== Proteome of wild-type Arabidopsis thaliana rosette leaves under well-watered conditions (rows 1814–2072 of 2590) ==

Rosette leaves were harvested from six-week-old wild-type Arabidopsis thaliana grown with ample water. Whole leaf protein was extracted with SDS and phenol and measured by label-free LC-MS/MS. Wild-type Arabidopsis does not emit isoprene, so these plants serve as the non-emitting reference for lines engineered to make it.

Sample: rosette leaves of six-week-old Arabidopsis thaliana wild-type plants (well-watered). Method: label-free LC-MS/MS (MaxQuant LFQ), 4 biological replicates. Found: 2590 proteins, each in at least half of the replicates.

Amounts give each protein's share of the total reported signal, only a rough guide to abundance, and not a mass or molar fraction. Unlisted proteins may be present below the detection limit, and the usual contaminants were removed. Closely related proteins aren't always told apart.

1814. At1g72640, At1g72640  27 ppm, found in 3 of 4
1815. At3g02760, Histidine--tRNA ligase, cytoplasmic  27 ppm
1816. EXL4, Protein EXORDIUM-like 4  27 ppm, found in 3 of 4
1817. RBP45B, Polyadenylate-binding protein RBP45B  27 ppm
1818. At1g22410, Phospho-2-dehydro-3-deoxyheptonate aldolase  27 ppm, found in 3 of 4
1819. SPT6, Transcription elongation factor SPT6 homolog  27 ppm
1820. AT4G12320.1  27 ppm
1821. At2g28790, Pathogenesis-related thaumatin superfamily protein  27 ppm
1822. IVD, Isovaleryl-CoA dehydrogenase, mitochondrial  26 ppm, found in 3 of 4
1823. RPL28A, Large ribosomal subunit protein eL28z  26 ppm, found in 3 of 4
1824. HIR1, Hypersensitive-induced response protein 1  26 ppm, found in 3 of 4
1825. MDAR4, Monodehydroascorbate reductase 4, peroxisomal  26 ppm
1826. At1g65270, ER membrane protein complex subunit 10  26 ppm
1827. At1g63660, GMP synthase [glutamine-hydrolyzing]  26 ppm
1828. LTO1, Thiol-disulfide oxidoreductase LTO1  26 ppm
1829. At1g33810, Uncharacterized protein  26 ppm
1830. ML3, MD-2-related lipid-recognition protein 3  26 ppm
1831. PAL3, Phenylalanine ammonia-lyase 3  26 ppm
1832. At3g62580, Late embryogenesis abundant protein (LEA) family protein  26 ppm
1833. PFK5, ATP-dependent 6-phosphofructokinase 5, chloroplastic  26 ppm
1834. PGRL1B, PGR5-like protein 1B, chloroplastic  26 ppm, found in 3 of 4
1835. ILA, Protein ILITYHIA  26 ppm
1836. PAE3, Pectin acetylesterase 3  26 ppm
1837. At2g30170, Probable protein phosphatase 2C 26  26 ppm
1838. NPF8.3, Protein NRT1/ PTR FAMILY 8.3  26 ppm
1839. CHS, Chalcone synthase  26 ppm, found in 3 of 4
1840. IMDH2, 3-isopropylmalate dehydrogenase 2, chloroplastic  26 ppm
1841. GPT1, Glucose-6-phosphate/phosphate translocator 1, chloroplastic  26 ppm
1842. At1g16350, Inosine-5'-monophosphate dehydrogenase 2  26 ppm, found in 3 of 4
1843. At1g27090, (thale cress) hypothetical protein  26 ppm
1844. UREG, Urease accessory protein G  26 ppm
1845. CYSD2, Bifunctional L-3-cyanoalanine synthase/cysteine synthase D2  26 ppm, found in 3 of 4
1846. At3g56060, Glucose-methanol-choline oxidoreductase N-terminal domain-containing protein  26 ppm, found in 3 of 4
1847. At2g21160, Translocon-associated protein subunit alpha  26 ppm, found in 2 of 4
1848. At3g07670, Rubisco methyltransferase family protein  26 ppm
1849. ABC1K8, Protein ACTIVITY OF BC1 COMPLEX KINASE 8, chloroplastic  26 ppm
1850. ND2, NADH-ubiquinone oxidoreductase chain 2  26 ppm, found in 2 of 4
1851. UGT75C1, UDP-glycosyltransferase 75C1  26 ppm, found in 3 of 4
1852. UGE1, Bifunctional UDP-glucose 4-epimerase and UDP-xylose 4-epimerase 1  26 ppm
1853. At2g35010, Thioredoxin O1, mitochondrial  26 ppm
1854. BSL2, Serine/threonine-protein phosphatase BSL2  25 ppm
1855. CYS4, Cysteine proteinase inhibitor 4  25 ppm, found in 3 of 4
1856. EIF6-2, Eukaryotic translation initiation factor 6-2  25 ppm
1857. MIC60, MICOS complex subunit MIC60, mitochondrial  25 ppm
1858. GGPPS1, Heterodimeric geranylgeranyl pyrophosphate synthase large subunit 1, chloroplastic  25 ppm
1859. PTEN2A, Phosphatidylinositol 3,4,5-trisphosphate 3-phosphatase and protein-tyrosine-phosphatase PTEN2A  25 ppm
1860. EBM, Mannosylglycoprotein endo-beta-mannosidase  25 ppm
1861. PECT1, Ethanolamine-phosphate cytidylyltransferase  25 ppm
1862. FHY1, Flavin mononucleotide hydrolase 1, chloroplatic  25 ppm, found in 3 of 4
1863. UGT72B1, UDP-glycosyltransferase 72B1  25 ppm
1864. DEGP5, Protease Do-like 5, chloroplastic  25 ppm, found in 3 of 4
1865. AHASS1, Acetolactate synthase small subunit 1, chloroplastic  25 ppm
1866. AT5G11720.1  25 ppm
1867. ABCC1, ABC transporter C family member 1  25 ppm
1868. CYP89A9, Cytochrome P450 89A9  25 ppm
1869. At3g62820, Pectinesterase inhibitor domain-containing protein  25 ppm
1870. At2g47640, Small nuclear ribonucleoprotein Sm D2  25 ppm
1871. FYPP3, Phytochrome-associated serine/threonine-protein phosphatase 3  25 ppm
1872. At3g22845, Transmembrane emp24 domain-containing protein p24beta3  25 ppm, found in 2 of 4
1873. STT3A, Dolichyl-diphosphooligosaccharide--protein glycosyltransferase subunit STT3A  25 ppm
1874. At1g77060, Carboxyvinyl-carboxyphosphonate phosphorylmutase, chloroplastic  25 ppm
1875. At1g52780, RING-type E3 ubiquitin transferase  25 ppm
1876. At2g37500, Arginine biosynthesis bifunctional protein ArgJ, chloroplastic  25 ppm, found in 3 of 4
1877. CLMP1, Protein CLMP1  25 ppm
1878. At3g01060, Lysine-tRNA ligase  25 ppm
1879. AT3G12915.1  25 ppm
1880. atpI, ATP synthase subunit a, chloroplastic  25 ppm, found in 2 of 4
1881. UGT74C1, UDP-glycosyltransferase 74C1  25 ppm, found in 3 of 4
1882. XPO1, Protein EXPORTIN 1A  25 ppm
1883. PYR4, Dihydroorotase, mitochondrial  24 ppm
1884. CYP19-3, Peptidyl-prolyl cis-trans isomerase CYP19-3  24 ppm
1885. NIA2, Nitrate reductase [NADH] 2  24 ppm
1886. CAS1, Cycloartenol synthase  24 ppm, found in 3 of 4
1887. At3g07470, DUF538 family protein  24 ppm
1888. RH38, DEAD-box ATP-dependent RNA helicase 38  24 ppm
1889. TOC33, Translocase of chloroplast 33, chloroplastic  24 ppm
1890. VHA-a2, V-type proton ATPase subunit a2  24 ppm
1891. PDS5A, Sister chromatid cohesion protein PDS5 homolog A  24 ppm
1892. RABA2A, Ras-related protein RABA2a  24 ppm
1893. AT5G60160.1  24 ppm
1894. APUM5, Pumilio homolog 5  24 ppm, found in 3 of 4
1895. BSK7, Serine/threonine-protein kinase BSK7  24 ppm, found in 3 of 4
1896. CML27, Probable calcium-binding protein CML27  24 ppm, found in 3 of 4
1897. AT4G38350.1  24 ppm
1898. CSP3, Cold shock domain-containing protein 3  24 ppm
1899. CCR1, Cinnamoyl-CoA reductase 1  24 ppm
1900. PAP10, Purple acid phosphatase 10  24 ppm
1901. IBR3, Probable acyl-CoA dehydrogenase IBR3  24 ppm
1902. At2g25970, K Homology domain-containing protein  24 ppm
1903. AP1M2, AP-1 complex subunit mu-2  24 ppm
1904. RGP5, Probable UDP-arabinopyranose mutase 5  24 ppm
1905. SEOB, Protein SIEVE ELEMENT OCCLUSION B  23 ppm
1906. QPT, Nicotinate-nucleotide pyrophosphorylase [carboxylating], chloroplastic  23 ppm
1907. UEV1D, Ubiquitin-conjugating enzyme E2 variant 1D  23 ppm, found in 3 of 4
1908. EIF4A3, Eukaryotic initiation factor 4A-III homolog  23 ppm
1909. FC2, Ferrochelatase-2, chloroplastic  23 ppm
1910. At3g11880, AT3g11880/F26K24_17  23 ppm
1911. RER3, Protein RETICULATA-RELATED 3, chloroplastic  23 ppm
1912. GLN1-3, Glutamine synthetase cytosolic isozyme 1-3  23 ppm
1913. RSZ22A/RSZ22, Serine/arginine-rich splicing factor RSZ22A  23 ppm, found in 3 of 4
1914. At2g14880, DM2 domain-containing protein  23 ppm
1915. At2g05830, Methylthioribose-1-phosphate isomerase  23 ppm, found in 3 of 4
1916. At1g31730, AP-4 complex subunit epsilon  23 ppm
1917. At1g65820, Glutathione S-transferase 3, mitochondrial  23 ppm
1918. ycf4, Photosystem I assembly protein Ycf4  23 ppm, found in 3 of 4
1919. LYSA1, Diaminopimelate decarboxylase 1, chloroplastic  23 ppm, found in 3 of 4
1920. ABCC2, ABC transporter D family member 2, chloroplastic  23 ppm
1921. ATTI3, Defensin-like protein 194  23 ppm, found in 3 of 4
1922. AT3G55220.1  23 ppm
1923. PKP3, Plastidial pyruvate kinase 3, chloroplastic  23 ppm
1924. At3g19010, Fe2OG dioxygenase domain-containing protein  23 ppm
1925. P2, NADP-dependent alkenal double bond reductase P2  23 ppm
1926. DRT102, DNA damage-repair/toleration protein DRT102  23 ppm
1927. PSP, Phosphoserine phosphatase, chloroplastic  23 ppm
1928. PGL3, 6-phosphogluconolactonase 3, chloroplastic  23 ppm, found in 3 of 4
1929. AT4G39960.1  23 ppm, found in 3 of 4
1930. HOP2, Hsp70-Hsp90 organizing protein 2  23 ppm
1931. IPS1/IPS2, Inositol-3-phosphate synthase isozyme 1  23 ppm
1932. At3g20790, NAD(P)-binding Rossmann-fold superfamily protein  23 ppm, found in 2 of 4
1933. RTNLB5, Reticulon-like protein B5  22 ppm
1934. LYM2, LysM domain-containing GPI-anchored protein 2  22 ppm
1935. VTE4, Tocopherol O-methyltransferase, chloroplastic  22 ppm
1936. PLSP1, Chloroplast processing peptidase  22 ppm
1937. PLR1, Pyridoxal reductase, chloroplastic  22 ppm
1938. SHM2, Serine hydroxymethyltransferase 2, mitochondrial  22 ppm
1939. At5g03900, Uncharacterized protein At5g03900, chloroplastic  22 ppm
1940. NPF8.1, Protein NRT1/ PTR FAMILY 8.1  22 ppm, found in 3 of 4
1941. At3g17940, Aldose 1-epimerase  22 ppm
1942. FAX3, Protein FATTY ACID EXPORT 3, chloroplastic  22 ppm
1943. ECA1, Calcium-transporting ATPase 1, endoplasmic reticulum-type  22 ppm
1944. ASA1, Anthranilate synthase alpha subunit 1, chloroplastic  22 ppm
1945. At1g48210, Protein kinase superfamily protein  22 ppm
1946. At2g36580, Pyruvate kinase  22 ppm, found in 3 of 4
1947. PDAT1, Phospholipid:diacylglycerol acyltransferase 1  22 ppm
1948. UGT71B1, UDP-glycosyltransferase 71B1  22 ppm
1949. NMT3, Phosphoethanolamine N-methyltransferase 3  22 ppm
1950. PFK7/PFK3, ATP-dependent 6-phosphofructokinase 7  22 ppm
1951. At5g64380, fructose-bisphosphatase  22 ppm
1952. OEP80, Outer envelope protein 80, chloroplastic  21 ppm
1953. At2g34040, Apoptosis inhibitory protein 5 (API5)  21 ppm
1954. IPMS1, 2-isopropylmalate synthase 1, chloroplastic  21 ppm
1955. CXE5, Probable carboxylesterase 5  21 ppm, found in 3 of 4
1956. At5g35680, Eukaryotic translation initiation factor 4C  21 ppm
1957. At2g40600, Appr-1-p processing enzyme family protein  21 ppm
1958. At4g29680, Alkaline-phosphatase-like family protein  21 ppm
1959. CRR6, Protein CHLORORESPIRATORY REDUCTION 6, chloroplastic  21 ppm, found in 3 of 4
1960. AT3G23570.1  21 ppm
1961. BRO1, Vacuolar-sorting protein BRO1  21 ppm, found in 3 of 4
1962. SYP132, Syntaxin-132  21 ppm, found in 3 of 4
1963. ABCB25, ABC transporter B family member 25, mitochondrial  21 ppm, found in 3 of 4
1964. HSP90-6, Heat shock protein 90-6, mitochondrial  21 ppm
1965. At3g51140, DnaJ (DUF3353)  21 ppm
1966. HIR4, Hypersensitive-induced response protein 4  21 ppm
1967. At3g12260, NADH dehydrogenase [ubiquinone] 1 alpha subcomplex subunit 6  21 ppm, found in 3 of 4
1968. At5g08650, Translation factor GUF1 homolog, chloroplastic  21 ppm
1969. At4g35850, Pentatricopeptide repeat-containing protein At4g35850, mitochondrial  21 ppm
1970. At4g26910, Dihydrolipoyllysine-residue succinyltransferase component of 2-oxoglutarate dehydrogenase complex 2, mitochondrial  21 ppm
1971. CDKA-1, Cyclin-dependent kinase A-1  21 ppm, found in 3 of 4
1972. HISN2, Histidine biosynthesis bifunctional protein hisIE, chloroplastic  21 ppm
1973. At4g10000, Thioredoxin family protein  21 ppm
1974. DRP3A, Dynamin-related protein 3A  21 ppm
1975. MVP1, Inactive GDSL esterase/lipase-like protein 25  21 ppm
1976. NAP1;2, Nucleosome assembly protein 1;2  20 ppm, found in 2 of 4
1977. GET3B, ATPase GET3B  20 ppm
1978. GPAT4, Glycerol-3-phosphate 2-O-acyltransferase 4  20 ppm, found in 2 of 4
1979. RTNLB8, Reticulon-like protein B8  20 ppm, found in 3 of 4
1980. STP1, Sugar transport protein 1  20 ppm, found in 3 of 4
1981. GNAT8, GCN5-related N-acetyltransferase 8  20 ppm
1982. At1g52730, Serine-threonine kinase receptor-associated protein  20 ppm
1983. LESV, Protein LIKE EARLY STARVATION, chloroplastic  20 ppm
1984. FPGS1, Folylpolyglutamate synthase  20 ppm
1985. At5g21060, Homoserine dehydrogenase  20 ppm
1986. At3g03980, NADPH-dependent aldehyde reductase-like protein, chloroplastic  20 ppm, found in 3 of 4
1987. At2g41040, Uncharacterized methyltransferase At2g41040, chloroplastic  20 ppm, found in 3 of 4
1988. STL2P, SEC12-like protein 2  20 ppm
1989. At4g29120, Probable 3-hydroxyisobutyrate dehydrogenase-like 1, mitochondrial  20 ppm
1990. KEA2, K(+) efflux antiporter 2, chloroplastic  20 ppm
1991. PGIP1, Polygalacturonase inhibitor 1  20 ppm
1992. TRX2, Thioredoxin H2  20 ppm, found in 3 of 4
1993. SG1, protein SLOW GREEN 1, chloroplastic  20 ppm
1994. GYRA, DNA gyrase subunit A, chloroplastic/mitochondrial  20 ppm
1995. At1g14650, Probable splicing factor 3A subunit 1  20 ppm
1996. AT4G38810.2  20 ppm
1997. ADH1, Alcohol dehydrogenase class-P  20 ppm
1998. FTSZ1, Cell division protein FtsZ homolog 1, chloroplastic  20 ppm
1999. At4g39680, SAP domain-containing protein  20 ppm
2000. SNX1, Sorting nexin 1  20 ppm
2001. HIPL1, HIPL1 protein  20 ppm
2002. UGT89C1, Flavonol 7-O-rhamnosyltransferase  19 ppm, found in 3 of 4
2003. CAO, Signal recognition particle 43 kDa protein, chloroplastic  19 ppm
2004. At1g52600, Signal peptidase complex catalytic subunit SEC11  19 ppm
2005. RABA1B, Ras-related protein RABA1b  19 ppm
2006. ADK2, Adenylate kinase 3  19 ppm
2007. At2g45300, 3-phosphoshikimate 1-carboxyvinyltransferase, chloroplastic  19 ppm, found in 3 of 4
2008. At5g44400, Berberine bridge enzyme-like 26  19 ppm
2009. At4g03200, Uncharacterized protein At4g03200  19 ppm
2010. BSL1, Serine/threonine-protein phosphatase BSL1  19 ppm
2011. ABCF4, ABC transporter F family member 4  19 ppm, found in 3 of 4
2012. At5g23920, DUF7733 domain-containing protein  19 ppm, found in 3 of 4
2013. FIS1A, Mitochondrial fission 1 protein A  19 ppm
2014. At2g42770, Expressed protein  19 ppm
2015. SSU3, 3-isopropylmalate dehydratase small subunit 3  19 ppm
2016. GSTU18, Glutathione S-transferase U18  19 ppm
2017. ACBP4, Acyl-CoA-binding domain-containing protein 4  19 ppm
2018. SEC8, Exocyst complex component SEC8  19 ppm
2019. NAPRT2, Nicotinate phosphoribosyltransferase 2  19 ppm
2020. At5g61970, Signal recognition particle subunit SRP68  19 ppm
2021. MAMYB, Transcription factor MAMYB  19 ppm
2022. At5g18470, Bulb-type lectin domain-containing protein  19 ppm
2023. At1g04680, Probable pectate lyase 1  19 ppm, found in 2 of 4
2024. AT2G35660.1  19 ppm
2025. PRP39-1, Pre-mRNA-processing factor 39-1  19 ppm
2026. ILL4, IAA-amino acid hydrolase ILR1-like 4  19 ppm, found in 3 of 4
2027. IMPA1, Importin subunit alpha-1  19 ppm
2028. At1g27030, 2-oxoadipate dioxygenase/decarboxylase  19 ppm
2029. SLY1, SEC1 family transport protein SLY1  19 ppm, found in 3 of 4
2030. DRP1C, Phragmoplastin DRP1C  19 ppm
2031. At1g51160, Trafficking protein particle complex subunit  19 ppm
2032. NFYB2/NFYB3, Nuclear transcription factor Y subunit B-2  19 ppm, found in 3 of 4
2033. At3g53970, Probable proteasome inhibitor  18 ppm
2034. At3g02420, AT3g02420/F16B3_5  18 ppm
2035. PAB4, Polyadenylate-binding protein 4  18 ppm
2036. MCCA, Methylcrotonoyl-CoA carboxylase subunit alpha, mitochondrial  18 ppm
2037. ABH1, Nuclear cap-binding protein subunit 1  18 ppm
2038. TOM20-2, Mitochondrial import receptor subunit TOM20-2  18 ppm
2039. CYCLASE2, Cyclase-like protein 2  18 ppm
2040. At5g61240, Cf-5 disease resistance protein-like  18 ppm
2041. RPS12C, Small ribosomal subunit protein eS12y  18 ppm
2042. TMN1, Transmembrane 9 superfamily member 1  18 ppm
2043. At5g11680, Classical AGP protein  18 ppm
2044. FUC95A, Alpha-L-fucosidase 2  18 ppm, found in 2 of 4
2045. UBP1C/UBP1A, Oligouridylate-binding protein 1C  18 ppm, found in 3 of 4
2046. At5g49555, Pyridine nucleotide-disulfide oxidoreductase domain-containing protein 2  18 ppm
2047. KDSA1, 2-dehydro-3-deoxyphosphooctonate aldolase 1  18 ppm
2048. ndhO, NAD(P)H-quinone oxidoreductase subunit O, chloroplastic  18 ppm, found in 2 of 4
2049. CAD5, Cinnamyl alcohol dehydrogenase 5  18 ppm
2050. CESA3, Cellulose synthase A catalytic subunit 3 [UDP-forming]  18 ppm
2051. At4g28400, Probable protein phosphatase 2C 58  18 ppm
2052. CRK7, Cysteine-rich receptor-like protein kinase 7  18 ppm, found in 3 of 4
2053. KING1, SNF1-related protein kinase regulatory subunit gamma-1  18 ppm, found in 3 of 4
2054. At2g04690, Pyridoxamine 5'-phosphate oxidase family protein  18 ppm, found in 2 of 4
2055. At1g21350, At1g21350  18 ppm, found in 3 of 4
2056. SRP-54C/SRP-54A, Signal recognition particle subunit SRP54 3  17 ppm, found in 3 of 4
2057. At2g17972, Expressed protein  17 ppm, found in 2 of 4
2058. At2g47970, NPL4-like protein 2  17 ppm
2059. SUFE1, SufE-like protein 1, chloroplastic/mitochondrial  17 ppm, found in 3 of 4
2060. At3g11400, Eukaryotic translation initiation factor 3 subunit like protein  17 ppm, found in 3 of 4
2061. At3g24190, AT3g24190/MUJ8_17  17 ppm, found in 3 of 4
2062. FMT, Clustered mitochondria protein  17 ppm, found in 3 of 4
2063. FAX1, Protein FATTY ACID EXPORT 1, chloroplastic  17 ppm
2064. At2g43180, Phosphoenolpyruvate carboxylase family protein  17 ppm
2065. At1g07040, 2-oxoadipate dioxygenase/decarboxylase, chloroplastic  17 ppm, found in 3 of 4
2066. SEC23B, Protein transport protein SEC23 B  17 ppm
2067. AT5G65760.1  17 ppm, found in 3 of 4
2068. DHDPS2/DHDPS1, 4-hydroxy-tetrahydrodipicolinate synthase 2, chloroplastic  17 ppm, found in 3 of 4
2069. SBE2.2, 1,4-alpha-glucan-branching enzyme 2-2, chloroplastic/amyloplastic  17 ppm, found in 3 of 4
2070. JAL23, Jacalin-related lectin 23  17 ppm, found in 3 of 4
2071. TIC56, Protein TIC 56, chloroplastic  17 ppm
2072. At3g46100, Histidine--tRNA ligase, chloroplastic/mitochondrial  17 ppm